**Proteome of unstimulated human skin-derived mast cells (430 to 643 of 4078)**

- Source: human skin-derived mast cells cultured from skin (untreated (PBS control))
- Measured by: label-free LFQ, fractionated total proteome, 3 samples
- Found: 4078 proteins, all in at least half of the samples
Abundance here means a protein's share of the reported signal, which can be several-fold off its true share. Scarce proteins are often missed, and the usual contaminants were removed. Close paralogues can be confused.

- USP14, Ubiquitin carboxyl-terminal hydrolase 14 | 380 ppm
- SEC31A, Protein transport protein Sec31A | 380 ppm
- RNF213, E3 ubiquitin-protein ligase RNF213 | 380 ppm
- CRYZ, Quinone oxidoreductase | 370 ppm
- RPSA, Small ribosomal subunit protein uS2 | 370 ppm
- COPB2, Coatomer subunit beta' | 370 ppm
- TRAP1, Heat shock protein 75 kDa, mitochondrial | 370 ppm
- DCXR, L-xylulose reductase | 370 ppm
- SFN, 14-3-3 protein sigma | 370 ppm
- CDC42, Cell division control protein 42 homolog | 370 ppm
- ARPC5, Actin-related protein 2/3 complex subunit 5 | 370 ppm
- TSPAN14, Tetraspanin-14 | 360 ppm
- SUPT16H, FACT complex subunit SPT16 | 360 ppm
- SACM1L, Phosphatidylinositol-3-phosphatase SAC1 | 360 ppm
- VPS29, Vacuolar protein sorting-associated protein 29 | 360 ppm
- HADH, Hydroxyacyl-coenzyme A dehydrogenase, mitochondrial | 360 ppm
- ATP5PO, ATP synthase peripheral stalk subunit OSCP, mitochondrial | 360 ppm
- PFKP, ATP-dependent 6-phosphofructokinase, platelet type | 360 ppm
- UQCRC2, Cytochrome b-c1 complex subunit 2, mitochondrial | 360 ppm
- VPS35, Vacuolar protein sorting-associated protein 35 | 360 ppm
- SNRPF, Small nuclear ribonucleoprotein F | 360 ppm
- RPS6, Small ribosomal subunit protein eS6 | 360 ppm
- PSMD6, 26S proteasome non-ATPase regulatory subunit 6 | 350 ppm
- STAT1, Signal transducer and activator of transcription 1-alpha/beta | 350 ppm
- IMPA1, Inositol monophosphatase 1 | 350 ppm
- YWHAH, 14-3-3 protein eta | 350 ppm
- MYO1G, Unconventional myosin-Ig | 350 ppm
- PSMD2, 26S proteasome non-ATPase regulatory subunit 2 | 350 ppm
- EIF4A3, Eukaryotic initiation factor 4A-III | 350 ppm
- UQCRC1, Cytochrome b-c1 complex subunit 1, mitochondrial | 350 ppm
- ARL8A, ADP-ribosylation factor-like protein 8A | 350 ppm
- VAC14, Protein VAC14 homolog | 350 ppm
- EIF2S1, Eukaryotic translation initiation factor 2 subunit 1 | 350 ppm
- AKAP12, A-kinase anchor protein 12 | 350 ppm
- PWP1, Periodic tryptophan protein 1 homolog | 350 ppm
- ROCK1, Rho-associated protein kinase 1 | 350 ppm
- ILK, Scaffold protein ILK | 350 ppm
- PRDX5, Peroxiredoxin-5, mitochondrial | 340 ppm
- FLOT2, Flotillin-2 | 340 ppm
- SRI, Sorcin | 340 ppm
- PNN, Pinin | 340 ppm
- CST7, Cystatin-F | 330 ppm
- YARS1, Tyrosine--tRNA ligase, cytoplasmic | 330 ppm
- TOP2B, DNA topoisomerase 2-beta | 330 ppm
- ACTR1A, Alpha-centractin | 330 ppm
- PRMT1, Protein arginine N-methyltransferase 1 | 330 ppm
- VPS13C, Intermembrane lipid transfer protein VPS13C | 330 ppm
- PRKCB, Protein kinase C beta type | 330 ppm
- NADK2, NAD kinase 2, mitochondrial | 330 ppm
- ERAP1, Endoplasmic reticulum aminopeptidase 1 | 330 ppm
- TWF2, Twinfilin-2 | 330 ppm
- PSMA1, Proteasome subunit alpha type-1 | 330 ppm
- SNRNP200, U5 small nuclear ribonucleoprotein 200 kDa helicase | 330 ppm
- UBE2I, SUMO-conjugating enzyme UBC9 | 330 ppm
- STOML2, Stomatin-like protein 2, mitochondrial | 330 ppm
- TRIM28, Transcription intermediary factor 1-beta | 330 ppm
- SNX1, Sorting nexin-1 | 330 ppm
- ATP5PB, ATP synthase peripheral stalk subunit b, mitochondrial | 320 ppm
- NSFL1C, NSFL1 cofactor p47 | 320 ppm
- KARS1, Lysine--tRNA ligase | 320 ppm
- EIF3E, Eukaryotic translation initiation factor 3 subunit E | 320 ppm
- ATP2A2, Sarcoplasmic/endoplasmic reticulum calcium ATPase 2 | 320 ppm
- MATR3, Matrin-3 | 320 ppm
- TMSB4X, Thymosin beta-4 | 320 ppm
- WAPL, Wings apart-like protein homolog | 320 ppm
- DCTN1, Dynactin subunit 1 | 320 ppm
- UGGT1, UDP-glucose:glycoprotein glucosyltransferase 1 | 320 ppm
- CYB5R3, NADH-cytochrome b5 reductase 3 | 320 ppm
- SKP1, S-phase kinase-associated protein 1 | 320 ppm
- EEF1G, Elongation factor 1-gamma | 320 ppm
- ETFA, Electron transfer flavoprotein subunit alpha, mitochondrial | 320 ppm
- CLINT1, Clathrin interactor 1 | 310 ppm
- RALB, Ras-related protein Ral-B | 310 ppm
- HEXA, Beta-hexosaminidase subunit alpha | 310 ppm
- RTRAF, RNA transcription, translation and transport factor protein | 310 ppm
- PLIN3, Perilipin-3 | 310 ppm
- ATP2A3, Sarcoplasmic/endoplasmic reticulum calcium ATPase 3 | 310 ppm
- ATP5IF1, ATPase inhibitor, mitochondrial | 310 ppm
- GRAP2, GRB2-related adapter protein 2 | 310 ppm
- CAPRIN1, Caprin-1 | 310 ppm
- ACADM, Medium-chain specific acyl-CoA dehydrogenase, mitochondrial | 310 ppm
- RPL15, Large ribosomal subunit protein eL15 | 310 ppm
- ALDH9A1, 4-trimethylaminobutyraldehyde dehydrogenase | 310 ppm
- KHSRP, Far upstream element-binding protein 2 | 310 ppm
- HSD17B10, 3-hydroxyacyl-CoA dehydrogenase type-2 | 310 ppm
- RARS1, Arginine--tRNA ligase, cytoplasmic | 300 ppm
- RPLP0/RPLP0P6, Large ribosomal subunit protein uL10 | 300 ppm
- PDHB, Pyruvate dehydrogenase E1 component subunit beta, mitochondrial | 300 ppm
- CORO1A, Coronin-1A | 300 ppm
- PLIN2, Perilipin-2 | 300 ppm
- FAH, Fumarylacetoacetase | 300 ppm
- SPATS2L, SPATS2-like protein | 300 ppm
- SLC25A3, Solute carrier family 25 member 3 | 300 ppm
- GLB1, Beta-galactosidase | 300 ppm
- PTER, N-acetyltaurine hydrolase | 300 ppm
- ECHS1, Enoyl-CoA hydratase, mitochondrial | 300 ppm
- GSS, Glutathione synthetase | 300 ppm
- PPP1CA, Serine/threonine-protein phosphatase PP1-alpha catalytic subunit | 300 ppm
- RAD50, DNA repair protein RAD50 | 290 ppm
- BANF1, Barrier-to-autointegration factor | 290 ppm
- NMI, N-myc-interactor | 290 ppm
- RAB1A, Ras-related protein Rab-1A | 290 ppm
- FAM120A, Constitutive coactivator of PPAR-gamma-like protein 1 | 290 ppm
- PSMD12, 26S proteasome non-ATPase regulatory subunit 12 | 290 ppm
- PSMC5, 26S proteasome regulatory subunit 8 | 290 ppm
- CD47, Leukocyte surface antigen CD47 | 290 ppm
- LGALS9, Galectin-9 | 290 ppm
- EIF2S3, Eukaryotic translation initiation factor 2 subunit 3 | 290 ppm
- PSMD13, 26S proteasome non-ATPase regulatory subunit 13 | 290 ppm
- VASP, Vasodilator-stimulated phosphoprotein | 290 ppm
- TPD52L2, Tumor protein D54 | 280 ppm
- RBMX, RNA-binding motif protein, X chromosome | 280 ppm
- RPS6KA3, Ribosomal protein S6 kinase alpha-3 | 280 ppm
- RPN2, Dolichyl-diphosphooligosaccharide--protein glycosyltransferase subunit 2 | 280 ppm
- SLC25A11, Mitochondrial 2-oxoglutarate/malate carrier protein | 280 ppm
- ATP6V1A, V-type proton ATPase catalytic subunit A | 280 ppm
- NASP, Nuclear autoantigenic sperm protein | 280 ppm
- RPL9, Large ribosomal subunit protein uL6 | 280 ppm
- FLOT1, Flotillin-1 | 280 ppm
- RUVBL2, RuvB-like 2 | 280 ppm
- PSMC2, 26S proteasome regulatory subunit 7 | 280 ppm
- GMFG, Glia maturation factor gamma | 280 ppm
- SAE1, SUMO-activating enzyme subunit 1 | 280 ppm
- CORO7, Coronin-7 | 280 ppm
- PCMT1, Protein-L-isoaspartate(D-aspartate) O-methyltransferase | 280 ppm
- UBA2, SUMO-activating enzyme subunit 2 | 280 ppm
- PFKL, ATP-dependent 6-phosphofructokinase, liver type | 280 ppm
- IST1, IST1 homolog | 280 ppm
- FDPS, Farnesyl pyrophosphate synthase | 280 ppm
- PSMA6, Proteasome subunit alpha type-6 | 280 ppm
- NAGK, N-acetyl-D-glucosamine kinase | 270 ppm
- HCLS1, Hematopoietic lineage cell-specific protein | 270 ppm
- ELAVL1, ELAV-like protein 1 | 270 ppm
- NACA, Nascent polypeptide-associated complex subunit alpha | 270 ppm
- MYDGF, Myeloid-derived growth factor | 270 ppm
- SUCLG2, Succinate--CoA ligase [GDP-forming] subunit beta, mitochondrial | 270 ppm
- HLA-A, HLA class I histocompatibility antigen, A alpha chain | 270 ppm
- SUGT1, Protein SGT1 homolog | 270 ppm
- ATP5PF, ATP synthase peripheral stalk subunit F6, mitochondrial | 270 ppm
- ANKRD44, Serine/threonine-protein phosphatase 6 regulatory ankyrin repeat subunit B | 270 ppm
- CASP3, Caspase-3 | 270 ppm
- IARS2, Isoleucine--tRNA ligase, mitochondrial | 270 ppm
- SYNCRIP, Heterogeneous nuclear ribonucleoprotein Q | 270 ppm
- EIF5A/EIF5AL1, Eukaryotic translation initiation factor 5A-1 | 270 ppm
- PSMD3, 26S proteasome non-ATPase regulatory subunit 3 | 270 ppm
- KPNB1, Importin subunit beta-1 | 270 ppm
- PALM2AKAP2, PALM2-AKAP2 fusion protein | 270 ppm
- DNAJB11, DnaJ homolog subfamily B member 11 | 270 ppm
- DYNLRB1, Dynein light chain roadblock-type 1 | 260 ppm
- RBBP4, Histone-binding protein RBBP4 | 260 ppm
- HSPH1, Heat shock protein 105 kDa | 260 ppm
- PAFAH1B1, Platelet-activating factor acetylhydrolase IB subunit beta | 260 ppm
- DNAJC9, DnaJ homolog subfamily C member 9 | 260 ppm
- PC, Pyruvate carboxylase, mitochondrial | 260 ppm
- VDAC3, Non-selective voltage-gated ion channel VDAC3 | 260 ppm
- NPEPPS, Puromycin-sensitive aminopeptidase | 260 ppm
- VARS1, Valine--tRNA ligase | 260 ppm
- AP3B1, AP-3 complex subunit beta-1 | 260 ppm
- PGM2, Phosphopentomutase | 260 ppm
- CHCHD3, MICOS complex subunit MIC19 | 260 ppm
- TBCB, Tubulin-folding cofactor B | 260 ppm
- AHCY, Adenosylhomocysteinase | 260 ppm
- CAND1, Cullin-associated NEDD8-dissociated protein 1 | 260 ppm
- VAPA, Vesicle-associated membrane protein-associated protein A | 260 ppm
- RPL26/RPL26L1, Large ribosomal subunit protein uL24 | 260 ppm
- EEF1D, Elongation factor 1-delta | 260 ppm
- PSMC3, 26S proteasome regulatory subunit 6A | 260 ppm
- SH3KBP1, SH3 domain-containing kinase-binding protein 1 | 260 ppm
- TMX1, Thioredoxin-related transmembrane protein 1 | 260 ppm
- CHD6, Chromodomain-helicase-DNA-binding protein 6 | 250 ppm
- DLST, Dihydrolipoyllysine-residue succinyltransferase component of 2-oxoglutarate dehydrogenase complex, mitochondrial | 250 ppm
- MAN2B1, Lysosomal alpha-mannosidase | 250 ppm
- EWSR1, RNA-binding protein EWS | 250 ppm
- TRPV2, Transient receptor potential cation channel subfamily V member 2 | 250 ppm
- MANF, Mesencephalic astrocyte-derived neurotrophic factor | 250 ppm
- CSRP1, Cysteine and glycine-rich protein 1 | 250 ppm
- RPL4, Large ribosomal subunit protein uL4 | 250 ppm
- ARCN1, Coatomer subunit delta | 250 ppm
- SNX5, Sorting nexin-5 | 250 ppm
- RABEP1, Rab GTPase-binding effector protein 1 | 250 ppm
- DDX1, ATP-dependent RNA helicase DDX1 | 250 ppm
- MAPRE2, Microtubule-associated protein RP/EB family member 2 | 250 ppm
- HNRNPUL1, Heterogeneous nuclear ribonucleoprotein U-like protein 1 | 240 ppm
- FBP1, Fructose-1,6-bisphosphatase 1 | 240 ppm
- RPL21, Large ribosomal subunit protein eL21 | 240 ppm
- PSMB1, Proteasome subunit beta type-1 | 240 ppm
- STXBP5, Syntaxin-binding protein 5 | 240 ppm
- PDCL3, Phosducin-like protein 3 | 240 ppm
- COPB1, Coatomer subunit beta | 240 ppm
- SF3B3, Splicing factor 3B subunit 3 | 240 ppm
- CIRBP, Cold-inducible RNA-binding protein | 240 ppm
- MAPK1, Mitogen-activated protein kinase 1 | 240 ppm
- RANBP2, E3 SUMO-protein ligase RanBP2 | 240 ppm
- RGPD3, RanBP2-like and GRIP domain-containing protein 3 | 240 ppm
- MESD, LRP chaperone MESD | 240 ppm
- DOCK10, Dedicator of cytokinesis protein 10 | 240 ppm
- PSMD11, 26S proteasome non-ATPase regulatory subunit 11 | 240 ppm
- ALOX5, Polyunsaturated fatty acid 5-lipoxygenase | 240 ppm
- DHX15, ATP-dependent RNA helicase DHX15 | 240 ppm
- GMPR, GMP reductase 1 | 240 ppm
- SET/SETSIP, Protein SET | 240 ppm
- OGDH, 2-oxoglutarate dehydrogenase complex component E1 | 240 ppm
- EIF3L, Eukaryotic translation initiation factor 3 subunit L | 240 ppm
- EIF3G, Eukaryotic translation initiation factor 3 subunit G | 240 ppm
- LUC7L2, Putative RNA-binding protein Luc7-like 2 | 240 ppm
- SUCLA2, Succinate--CoA ligase [ADP-forming] subunit beta, mitochondrial | 240 ppm
- TMPO, Lamina-associated polypeptide 2, isoforms beta/gamma | 230 ppm
- CKB, Creatine kinase B-type | 230 ppm
- SNAP23, Synaptosomal-associated protein 23 | 230 ppm
- ADH5, Alcohol dehydrogenase class-3 | 230 ppm
- CD82, CD82 antigen | 230 ppm
- OTUB1, Ubiquitin thioesterase OTUB1 | 230 ppm
- WIZ, Protein Wiz | 230 ppm
- RPL28, Large ribosomal subunit protein eL28 | 230 ppm